**Proteins extracted from calvarial bone of Xenopus laevis tadpoles at metamorphosis**

The frontoparietal bones forming the skull roof were dissected from African clawed frog tadpoles at stage NF60, during metamorphosis. They were cleaned of surrounding tissue and cells with gentle collagenase and trypsin, then dried. Proteins were extracted first with guanidine and then with EDTA, which dissolves the mineral and releases proteins bound to it. Xenopus laevis is allotetraploid, so many genes exist as two sister copies, the L and S homeologs, and these may appear as separate entries.

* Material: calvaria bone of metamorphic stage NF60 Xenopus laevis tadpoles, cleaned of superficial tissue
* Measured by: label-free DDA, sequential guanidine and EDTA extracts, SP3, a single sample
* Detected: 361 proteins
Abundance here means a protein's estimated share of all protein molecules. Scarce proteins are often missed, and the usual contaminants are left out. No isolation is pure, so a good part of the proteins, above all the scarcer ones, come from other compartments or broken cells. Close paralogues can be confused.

| rank | gene or accession | protein | share (ppm) |
| --- | --- | --- | --- |
| 1 | MGC116434 | MGC116434 protein | 170000 |
| 2 | mgp.S | Matrix Gla protein | 67000 |
| 3 | proc | Vitamin K-dependent protein C | 44000 |
| 4 | apoa1 | Apolipoprotein A-I precursor | 42000 |
| 5 | ahsg | Alpha-2-HS-glycoprotein L homeolog precursor | 34000 |
| 6 | hrg.L | Fetuin-B | 34000 |
| 7 | fetub.L | Fetuin-B | 32000 |
| 8 | ibsp.S | Bone sialoprotein 2 | 24000 |
| 9 | hrg | Cystatin domain fetuin-like protein | 23000 |
| 10 | IBSP | Integrin-binding sialoprotein | 21000 |
| 11 | serpinf2 | MGC86518 protein | 18000 |
| 12 | bgn | Biglycan | 17000 |
| 13 | serpinf2.L | Alpha-2-antiplasmin isoform X1 | 14000 |
| 14 | f2 | Prothrombin | 14000 |
| 15 | f10 | coagulation factor Xa | 13000 |
| 16 | apoc1.L | Apolipoprotein C-I | 12000 |
| 17 | vtn | Vitronectin | 11000 |
| 18 | MGC80802 | Decorin | 11000 |
| 19 | sparc | SPARC | 10000 |
| 20 | apoa4 | Apolipoprotein A4 L homeolog precursor | 9700 |
| 21 | apoa1.L | Apolipoprotein A-I L homeolog precursor | 9400 |
| 22 | kng1.S | T-kininogen 1 isoform X1 | 9200 |
| 23 | ppib | Peptidyl-prolyl cis-trans isomerase | 7200 |
| 24 | xFRP | Follistatin-related protein 1 | 7200 |
| 25 | lum.S | Lumican | 5200 |
| 26 | proz.L | Vitamin K-dependent protein Z | 5200 |
| 27 | ttr | Transthyretin | 4900 |
| 28 | proc.L | Vitamin K-dependent protein C | 4700 |
| 29 | MGC85294 | Mimecan | 4500 |
| 30 | lpa-prov | Prothrombin | 4500 |
| 31 | f7 | Coagulation factor VII | 4400 |
| 32 | LOC108714577 | Osteomodulin | 4100 |
| 33 | P62799 | Histone H4 | 3400 |
| 34 | MGC68602 | MGC68602 protein | 3300 |
| 35 | igfbp5.S | Insulin-like growth factor-binding protein 5 | 3200 |
| 36 | serpind1 | Heparin cofactor II | 3200 |
| 37 | f9 | Coagulation factor IX | 3000 |
| 38 | LOC108704227 | Uncharacterized protein LOC108704227 | 2900 |
| 39 | hspa5 | Endoplasmic reticulum chaperone BIP | 2900 |
| 40 | LOC495270 | Peptidyl-prolyl cis-trans isomerase | 2700 |
| 41 | aspn | Asporin L homeolog | 2600 |
| 42 | pla2g2e | Phospholipase A2 homolog otoconin-22 | 2600 |
| 43 | LOC108699321 | Pentraxin family member | 2500 |
| 44 | LOC108706126 | Dentin matrix acidic phosphoprotein 1 | 2500 |
| 45 | apoe.S | Apolipoprotein E | 2300 |
| 46 | mdk-b | Midkine-B | 2300 |
| 47 | rbp4 | Retinol-binding protein 4 | 2200 |
| 48 | retn.1.S | Resistin-like beta | 2100 |
| 49 | pros1.S | Vitamin K-dependent protein S | 2000 |
| 50 | kng1 | Kininogen 1 L homeolog precursor | 1900 |
| 51 | olfml3.S | Olfactomedin-like protein 3 isoform X2 | 1900 |
| 52 | tf-b | Serotransferrin-B | 1700 |
| 53 | LOC108699573 | Pentraxin family member | 1700 |
| 54 | serpinf1 | MGC82984 protein | 1600 |
| 55 | LOC100189571 | Uncharacterized LOC100189571 isoform X1 | 1600 |
| 56 | ttr.S | Transthyretin | 1500 |
| 57 | dcn | Decorin | 1400 |
| 58 | calm2-b/calm2-a/calm1 | Calmodulin-2 B | 1400 |
| 59 | LOC108699425 | Coagulation factor XIII B chain | 1400 |
| 60 | ogn | Mimecan | 1300 |
| 61 | igfbp5 | Insulin-like growth factor-binding protein 5 | 1300 |
| 62 | chga.L | Chromogranin-A | 1300 |
| 63 | LOC108696526 | Kinesin-related protein 4 | 1200 |
| 64 | app.L | Amyloid-beta A4 protein | 1200 |
| 65 | col11a1.L | Collagen alpha-1(XI) chain isoform X5 | 1100 |
| 66 | LOC108699645 | protein S100-A13 | 1000 |
| 67 | hgfac.L | Hepatocyte growth factor activator | 1000 |
| 68 | aebp1.L | Adipocyte enhancer-binding protein 1 | 980 |
| 69 | ptma-b/ptma-a | Prothymosin alpha-B | 970 |
| 70 | col2a1 | Collagen alpha-1(II) chain | 970 |
| 71 | thbs2.S | Thrombospondin-2 | 960 |
| 72 | pros1.L | Vitamin K-dependent protein S | 940 |
| 73 | LOC100127279 | LOC100127279 protein | 910 |
| 74 | col1a1 | Collagen alpha-1(II) chain | 890 |
| 75 | LOC108700220 | Collagen alpha-2(XI) chain isoform X1 | 850 |
| 76 | tpm1 | Tropomyosin alpha-1 chain | 830 |
| 77 | H2B | Histone H2B 1.2 | 810 |
| 78 | lum.L | Lumican | 790 |
| 79 | cfl1-a | Cofilin-1-A | 780 |
| 80 | uba52 | Polyubiquitin | 770 |
| 81 | A0A1L8GZG7 | Unique cartilage matrix-associated protein | 760 |
| 82 | thbs1 | Thrombospondin-1 | 740 |
| 83 | ambp | Protein AMBP | 730 |
| 84 | srpx.L | Sushi repeat-containing protein SRPX isoform X1 | 710 |
| 85 | col1a2.L | Collagen type I alpha 2 L homeolog isoform X1 | 700 |
| 86 | c9.L | Complement component C9 | 670 |
| 87 | htra1 | Serine protease HTRA1 | 670 |
| 88 | fgg.S | Fibrinogen gamma chain | 660 |
| 89 | alb-b | Albumin B | 660 |
| 90 | fga | Fga-prov protein | 640 |
| 91 | serpina1.L | Alpha-1-antiproteinase | 640 |
| 92 | LOC108697260 | C-type lectin domain family 11 member A | 620 |
| 93 | fgb | Fibrinogen beta chain | 610 |
| 94 | f9.L | Coagulation factor IX | 600 |
| 95 | apoe.L | Apolipoprotein E L homeolog precursor | 560 |
| 96 | rbp4.S | Rbp4-prov protein | 550 |
| 97 | pcolce | MGC84811 protein | 540 |
| 98 | aebp1.S | Adipocyte enhancer-binding protein 1 isoform X1 | 540 |
| 99 | LOC108695776 | Beta-microseminoprotein | 540 |
| 100 | LOC108697001 | Apolipoprotein A-IV | 500 |
| 101 | LOC108697054 | Uncharacterized protein LOC108697054 | 500 |
| 102 | cthrc1.S | Collagen triple helix repeat-containing protein 1 | 500 |
| 103 | ptgds | MGC84695 protein | 500 |
| 104 | itgbl1 | Integrin beta-like protein 1 | 500 |
| 105 | col5a2.L | Collagen alpha-1(II) chain | 490 |
| 106 | LOC108699569 | Pentraxin family member | 480 |
| 107 | olfml3 | Olfactomedin-like protein 3 | 460 |
| 108 | col1a2.S | Collagen alpha-2(I) chain | 460 |
| 109 | col1a1.L | Collagen alpha-1(II) chain | 460 |
| 110 | LOC108699276 | Matrix metalloproteinase-18-like | 440 |
| 111 | LOC121402047 | Histone H4 | 440 |
| 112 | actb/actg1 | Actin, cytoplasmic 1 | 430 |
| 113 | LOC108700424 | Protein S100-G | 430 |
| 114 | LOC121397602 | Protein S100-A13-like | 430 |
| 115 | nbl1 | Neuroblastoma suppressor of tumorigenicity 1 | 380 |
| 116 | LOC108706636 | Testican-3 | 370 |
| 117 | prss35.S | Inactive serine protease 35 | 360 |
| 118 | hmgb2.L | High mobility group protein B2 | 360 |
| 119 | pcolce2 | Pcolce2-prov protein | 350 |
| 120 | ctsk | Cathepsin K L homeolog precursor | 340 |
| 121 | XB22065625.S | Uncharacterized protein XB22065625.S | 330 |
| 122 | sfrp2 | Secreted frizzled-related protein 2 | 330 |
| 123 | chga.S | Chromogranin-A | 330 |
| 124 | p4hb.L | Protein disulfide-isomerase | 330 |
| 125 | matn1 | Cartilage matrix protein | 320 |
| 126 | complement | Complement factor B | 310 |
| 127 | ptx.S | Pentraxin fusion protein isoform X1 | 310 |
| 128 | LOC108695796 | Pulmonary surfactant-associated protein D | 310 |
| 129 | postn.S | Periostin | 300 |
| 130 | A0A1L8EU97 | Chondroadherin | 300 |
| 131 | LOC108696041 | Microfibrillar-associated protein 5 isoform X1 | 290 |
| 132 | podn.S | Podocan | 290 |
| 133 | c4a | Complement C4A (Rodgers blood group) L homeolog precursor | 290 |
| 134 | alb.L | Uncharacterized LOC100189571 precursor | 290 |
| 135 | hsp90ab1 | Heat shock cognate protein HSP 90-beta | 270 |
| 136 | itgbl1.S | Integrin beta-like protein 1 | 260 |
| 137 | A0A1L8GYB0 | Epiphycan | 260 |
| 138 | ptn-a | Pleiotrophin-A | 250 |
| 139 | hspg2.L | Basement membrane-specific heparan sulfate proteoglycan core protein | 250 |
| 140 | ptn-b | Pleiotrophin-B | 230 |
| 141 | c3.L | Complement C3 | 220 |
| 142 | A0A1L8EQ37 | Growth/differentiation factor 8 | 220 |
| 143 | crispld2.L | Cysteine-rich secretory protein LCCL domain-containing 2 | 220 |
| 144 | tf-a | Serotransferrin-A | 210 |
| 145 | A0A1L8ES72 | Lysozyme C | 200 |
| 146 | col5a1.L | Collagen alpha-1(V) chain isoform X1 | 200 |
| 147 | cgref1.L | Cell growth regulator with EF hand domain protein 1 | 200 |
| 148 | ywhae | 14-3-3 protein epsilon | 190 |
| 149 | XB5857568.L | MGC68522 protein | 190 |
| 150 | LOC121393819 | Coagulation factor VII-like | 180 |
| 151 | col11a1.S | Collagen alpha-1(XI) chain isoform X1 | 180 |
| 152 | LOC494811 | LOC494811 protein | 180 |
| 153 | eef1b | Elongation factor 1-beta | 170 |
| 154 | ndnf | Protein NDNF | 170 |
| 155 | h2az2/h2a.zl1 | Histone H2A.V | 170 |
| 156 | XB5750836.S | Blastomere cadherin-like isoform X1 | 170 |
| 157 | srpx.S | Sushi repeat-containing protein SRPX isoform X1 | 170 |
| 158 | LOC108714107 | Carboxylic ester hydrolase | 170 |
| 159 | pdap1 | MGC83384 protein | 170 |
| 160 | Q7SZ11 | Annexin | 160 |
| 161 | ptges3.S | Prostaglandin E synthase 3 | 160 |
| 162 | mfap2 | MGC82952 protein | 160 |
| 163 | chgb.S | Secretogranin-1 | 160 |
| 164 | klkb1 | Klkb1-prov protein | 150 |
| 165 | LOC108700342 | Extracellular matrix protein 1 | 150 |
| 166 | ptges3 | Prostaglandin E synthase 3 | 150 |
| 167 | mdk-a | Midkine-A | 140 |
| 168 | fga.L | Fibrinogen alpha chain | 140 |
| 169 | col12a1.S | Collagen alpha-1(XII) chain | 140 |
| 170 | A0A8J1KWD0 | Otoconin-90 | 140 |
| 171 | selenop1.L | Selenoprotein P L homeolog precursor | 140 |
| 172 | LOC108698650 | Chromogranin-A isoform X1 | 140 |
| 173 | LOC495373 | LOC495373 protein | 140 |
| 174 | eif1ax | Eukaryotic translation initiation factor 4C | 130 |
| 175 | frzb | Secreted frizzled-related protein 3 | 130 |
| 176 | ywhaz | 14-3-3 protein zeta | 130 |
| 177 | cfi | Complement factor I S homeolog precursor | 120 |
| 178 | pdgfrl | Platelet-derived growth factor receptor-like protein | 120 |
| 179 | cnpy1 | Protein canopy homolog 1 | 120 |
| 180 | A0A8J1KRT0 | Probable global transcription activator SNF2L2 isoform X1 | 120 |
| 181 | tmem119.L | Transmembrane protein 119 | 120 |
| 182 | A0A8J0VEW2 | Activated RNA polymerase II transcriptional coactivator p15 | 110 |
| 183 | aplp1.S | Amyloid-like protein 2 isoform X1 | 110 |
| 184 | eef1as/eef1ao | Elongation factor 1-alpha, somatic form | 110 |
| 185 | fkbp7.L | peptidylprolyl isomerase | 110 |
| 186 | MGC64292 | MGC64292 protein | 110 |
| 187 | LOC108707869 | Chloride intracellular channel protein 6 isoform X1 | 100 |
| 188 | calr | Calreticulin | 100 |
| 189 | lox.S | Lysyl oxidase homolog | 100 |
| 190 | aspn.S | Asporin | 99 |
| 191 | MGC68448 | Endoplasmin | 99 |
| 192 | fst | Follistatin | 98 |
| 193 | clec11a.L | C-type lectin domain family 11 member A | 97 |
| 194 | ywhaq.L | 14-3-3 protein theta | 96 |
| 195 | p3h4 | MGC82985 protein | 92 |
| 196 | app | Amyloid-beta A4 protein | 88 |
| 197 | fgl2 | Fibrinogen like 2 L homeolog precursor | 86 |
| 198 | gmfb | Glia maturation factor | 86 |
| 199 | col5a2.S | Collagen alpha-1(II) chain | 86 |
| 200 | eef1d | Elongation factor 1-delta | 84 |
| 201 | col5a1.S | Collagen alpha-1(V) chain isoform X1 | 83 |
| 202 | cirbp-a | Cold-inducible RNA-binding protein A | 79 |
| 203 | clec3b | C-type lectin domain family 3 member B L homeolog precursor | 77 |
| 204 | serpina3k | MGC85345 protein | 76 |
| 205 | msn | MGC114910 protein | 76 |
| 206 | prelp.S | Prolargin | 74 |
| 207 | scppa2.S | Uncharacterized protein LOC108706759 | 74 |
| 208 | XB22065625.L | Uncharacterized protein XB22065625.L isoform X1 | 73 |
| 209 | ostf1 | Osteoclast-stimulating factor 1 | 73 |
| 210 | A0A8J1M649 | Complement C1q tumor necrosis factor-related protein 3-like | 73 |
| 211 | chgb.L | Secretogranin-1 | 72 |
| 212 | pdgfrl.2.L | Platelet-derived growth factor receptor-like protein | 72 |
| 213 | ppp1r11 | E3 ubiquitin-protein ligase PPP1R11 | 69 |
| 214 | coch.L | Cochlin | 68 |
| 215 | LOC108701718 | Myosin regulatory light chain 2, skeletal muscle isoform type 2 | 68 |
| 216 | igfbp2 | Insulin-like growth factor-binding protein 2 | 67 |
| 217 | c6.2 | Complement C6, gene 2 L homeolog precursor | 66 |
| 218 | lrrc17.L | Leucine-rich repeat-containing protein 17 | 64 |
| 219 | A0A8J1MY11 | Extracellular matrix protein 2 | 63 |
| 220 | LOC108720058 | Collagen alpha-1(IX) chain | 60 |
| 221 | tmem119.S | Transmembrane protein 119 | 60 |
| 222 | cpz.L | Carboxypeptidase Z isoform X1 | 59 |
| 223 | gpc1.L | Glypican-1 | 57 |
| 224 | fgg | Fibrinogen gamma chain | 56 |
| 225 | eef1g-a | Elongation factor 1-gamma-A | 54 |
| 226 | LOC108699572 | Pentraxin family member | 53 |
| 227 | mdh1.L | Malate dehydrogenase | 52 |
| 228 | cfl1-b | Cofilin-1-B | 52 |
| 229 | A0A1L8GK41 | Endosialin | 51 |
| 230 | A0A8J0VJ31 | Ectonucleotide pyrophosphatase/phosphodiesterase 2 L homeolog isoform X1 | 51 |
| 231 | LOC121395717 | Uncharacterized protein LOC121395717 | 50 |
| 232 | serpina3m.L | Serine protease inhibitor A6 | 49 |
| 233 | rpl10a | Large ribosomal subunit protein uL1 | 49 |
| 234 | ywhab-b/ywhab-a | 14-3-3-like protein | 49 |
| 235 | A0A1L8I1V4 | Hyaluronan and proteoglycan link protein 1 | 48 |
| 236 | MGC81121 | Annexin | 48 |
| 237 | A0A8J1LKZ0 | Uncharacterized protein LOC121397176 | 48 |
| 238 | postn.L | Periostin | 48 |
| 239 | A0A1L8EXZ1 | Parvalbumin | 45 |
| 240 | aplp2 | Amyloid beta (A4) precursor-like protein 2 S homeolog isoform 2 precursor | 45 |
| 241 | sfrpx.S | Secreted frizzled-related protein 2 | 44 |
| 242 | LOC100158340 | LOC100158340 protein | 43 |
| 243 | efemp2.L | EGF-containing fibulin-like extracellular matrix protein 2 isoform X1 | 43 |
| 244 | LOC108713473 | Uncharacterized protein LOC108713473 | 43 |
| 245 | denr | Density-regulated protein | 42 |
| 246 | anxa2-a/anxa2-b | Annexin A2-A | 42 |
| 247 | scg3 | Secretogranin-3 | 41 |
| 248 | LOC121396199 | Protein gar2-like | 41 |
| 249 | tgfbi | Transforming growth factor-beta-induced protein ig-h3 | 41 |
| 250 | thbs2.L | Thrombospondin-2 | 40 |
| 251 | scg2.L | Secretogranin II L homeolog isoform X2 | 39 |
| 252 | mfap4 | Microfibril-associated glycoprotein 4 | 39 |
| 253 | LOC108712312 | Aggrecan core protein | 38 |
| 254 | spon1 | Spondin-1 | 38 |
| 255 | cpz.S | Carboxypeptidase Z | 37 |
| 256 | pdia4 | Protein disulfide-isomerase A4 | 36 |
| 257 | pls3 | Plastin-3 | 35 |
| 258 | fmod.S | Fibromodulin | 35 |
| 259 | LOC100137665 | Ficolin-1 | 34 |
| 260 | fgb.S | Fibrinogen beta chain | 33 |
| 261 | serpine2 | Protease nexin-1 | 33 |
| 262 | A0A1L8FWM6 | Inhibin beta A chain | 33 |
| 263 | gstm1 | Glutathione S-transferase | 32 |
| 264 | LOC108716612 | Cystatin-C | 32 |
| 265 | eno3 | Beta-enolase | 32 |
| 266 | kazald1 | Kazal type serine peptidase inhibitor domain 1 S homeolog | 32 |
| 267 | vgf.L | Neurosecretory protein VGF | 32 |
| 268 | tnni2.L | Troponin I, fast skeletal muscle | 32 |
| 269 | A0A8J0UYI0 | Collagen alpha-1(XI) chain isoform X1 | 30 |
| 270 | htra1.L | Serine protease HTRA1-like | 30 |
| 271 | tpm4.L | Tropomyosin 4 L homeolog isoform X1 | 30 |
| 272 | lmna | Lamin-A | 30 |
| 273 | vegfc.L | Vascular endothelial growth factor C | 30 |
| 274 | col6a1.S | Collagen alpha-1(VI) chain | 27 |
| 275 | fndc1.L | Fibronectin type III domain-containing protein 1 | 27 |
| 276 | A0A8J0U643 | Tropomyosin 2 b isoform X2 | 26 |
| 277 | lgals2.L | Galectin | 26 |
| 278 | A0A8J0TMW1 | Collagen alpha-3(VI) chain isoform X3 | 26 |
| 279 | pdcd5 | Programmed cell death protein 5 | 26 |
| 280 | A0A1L8FVT1 | Tissue factor pathway inhibitor | 25 |
| 281 | loxl4.S | Lysyl oxidase homolog 2 | 25 |
| 282 | A0A8J1LNT8 | Carboxylic ester hydrolase | 24 |
| 283 | tuba | Tubulin alpha chain | 23 |
| 284 | p4hb.S | Protein disulfide-isomerase | 23 |
| 285 | matn4.S | Matrilin-4 isoform X1 | 23 |
| 286 | A0A1L8EQH4 | Extracellular serine/threonine protein kinase FAM20C | 22 |
| 287 | lrrc17.S | Leucine-rich repeat-containing protein 17 | 22 |
| 288 | anxa1.2.S | Annexin | 22 |
| 289 | LOC108703510 | Neurosecretory protein VGF | 22 |
| 290 | prkcsh | Glucosidase 2 subunit beta | 22 |
| 291 | prss35.L | Inactive serine protease 35 | 20 |
| 292 | nid1.L | Nidogen-1 isoform X1 | 20 |
| 293 | st13 | MGC78939 protein | 19 |
| 294 | itih2.L | Inter-alpha-trypsin inhibitor heavy chain H2 | 19 |
| 295 | LOC108704954 | Testican-3 | 19 |
| 296 | col6a2 | Collagen alpha-2(VI) chain | 18 |
| 297 | gpx3.L | Glutathione peroxidase | 18 |
| 298 | fndc1.S | Fibronectin type III domain-containing protein 1 | 18 |
| 299 | naca | Nascent polypeptide-associated complex subunit alpha | 17 |
| 300 | LOC108699341 | Extracellular matrix protein 1 | 17 |
| 301 | golim4.L | Golgi integral membrane protein 4 isoform X1 | 17 |
| 302 | ndnf.S | Protein NDNF | 16 |
| 303 | MGC80314 | MGC80314 protein | 16 |
| 304 | MGC80184 | Parvalbumin | 15 |
| 305 | gas6-prov | Gas6-prov protein | 15 |
| 306 | MGC84141 | MGC84141 protein | 15 |
| 307 | mmp2 | 72 kDa type IV collagenase | 15 |
| 308 | nefm | LOC397995 protein | 15 |
| 309 | pdia3 | Protein disulfide-isomerase | 15 |
| 310 | LOC121398112 | Collagen alpha-1(XV) chain-like isoform X1 | 14 |
| 311 | A0A1L8HYD8 | Growth arrest-specific protein 1 | 14 |
| 312 | chmp4b | Charged multivesicular body protein 4b | 14 |
| 313 | col6a2.S | Collagen alpha-2(VI) chain | 14 |
| 314 | s100a11 | Calcium-binding protein p26olf | 14 |
| 315 | A0A1L8G8S4 | Myristoylated alanine-rich C-kinase substrate | 13 |
| 316 | cgref1.S | Cell growth regulator with EF hand domain protein 1 isoform X1 | 13 |
| 317 | A0A1L8F057 | Nidogen-2 | 13 |
| 318 | fgfr1 | Fibroblast growth factor receptor 1 | 13 |
| 319 | LOC121396197 | Glycine-rich cell wall structural protein 1.8-like | 13 |
| 320 | A0A8J1MGK2 | Splicing factor, arginine/serine-rich 1 | 13 |
| 321 | matn4.L | Matrilin-4 isoform X1 | 13 |
| 322 | gsn | Gelsolin | 13 |
| 323 | spon1.S | Spondin-1 | 12 |
| 324 | ahcy-a/ahcy-b | Adenosylhomocysteinase A | 12 |
| 325 | podn.L | Podocan | 12 |
| 326 | serpinc1 | Antithrombin-III | 11 |
| 327 | ncl | Nucleolin | 11 |
| 328 | plod3 | procollagen-lysine 5-dioxygenase | 11 |
| 329 | pcsk9 | Proprotein convertase subtilisin/kexin type 9 | 11 |
| 330 | ilf3-a/ilf3-b | Interleukin enhancer-binding factor 3-A | 9.8 |
| 331 | hspa8 | Heat shock 70 kDa protein | 9.8 |
| 332 | anxa4 | Annexin | 9.8 |
| 333 | pglyrp2.L | N-acetylmuramoyl-L-alanine amidase | 9.6 |
| 334 | LOC108717414 | Plasminogen | 9.2 |
| 335 | acan.L | Aggrecan core protein | 9.1 |
| 336 | h2afy2 | Core histone macro-H2A | 8.6 |
| 337 | tpi1.L | Triosephosphate isomerase | 7.8 |
| 338 | mia.L | Melanoma-derived growth regulatory protein | 7.7 |
| 339 | A0A1L8HCN5 | A disintegrin and metalloproteinase with thrombospondin motifs 5 | 7.7 |
| 340 | A0A8J1LI79 | Myosin-1B | 7.6 |
| 341 | LOC108703502 | A.superbus venom factor 1 | 6.8 |
| 342 | sfrpx.L | Secreted frizzled-related protein 2 | 6.6 |
| 343 | A0A1L8HW58 | Fibrillin-2 | 6.6 |
| 344 | chadl.L | Chondroadherin-like protein | 6.3 |
| 345 | A0A8J1LGD2 | Uncharacterized protein LOC734930 isoform X1 | 6.1 |
| 346 | gpc1.S | Glypican-1 | 6.1 |
| 347 | A0A1L8FH61 | Nucleobindin-1 | 6.1 |
| 348 | cfh.L | Complement factor H isoform X1 | 5.8 |
| 349 | A0A1L8FDD5 | Pre-B-cell leukemia transcription factor-interacting protein 1 isoform X1 | 5.7 |
| 350 | ilf2 | Ilf2-prov protein | 5.5 |
| 351 | LOC108700677 | Vicilin-like seed storage protein At2g18540 isoform X1 | 5.2 |
| 352 | bhmt | Betaine--homocysteine S-methyltransferase 1 | 4.9 |
| 353 | A0A8J1LHR3 | Filamin-A isoform X1 | 4.8 |
| 354 | gpc4 | Glypican-4 | 3.4 |
| 355 | A0A8J1MAK1 | Radixin | 3.4 |
| 356 | A0A1L8GSW8 | Fibrillin-1 | 1.8 |
| 357 | A0A8J1LVU6 | Myosin, heavy chain 10, non-muscle S homeolog isoform X2 | 1.3 |
| 358 | vcl.S | Vinculin | 1.2 |
| 359 | FPPCON_ENSBTAP00000038253 | Contaminant: Similar 83% to K2C1_CANFA Keratin, type II cytoskeletal 1 | 1.1 |
| 360 | col12a1.L | Collagen alpha-1(XII) chain | 0.97 |
| 361 | LOC108696888 | Uncharacterized protein LOC108696888 isoform X1 | 0.32 |

Many top entries are proteins known to bind hydroxyapatite: matrix Gla protein, bone sialoprotein, and the vitamin K-dependent, Gla-containing factors protein C, prothrombin and factors VII, IX and X. Fetuins, apolipoproteins and other plasma proteins are abundant as well, which is typical of bone mineral because it traps circulating proteins during mineralization. The small leucine-rich proteoglycans biglycan, decorin, lumican, mimecan, osteomodulin and asporin are among the non-collagenous matrix proteins recovered. Values are estimated molar shares of total protein, not absolute amounts.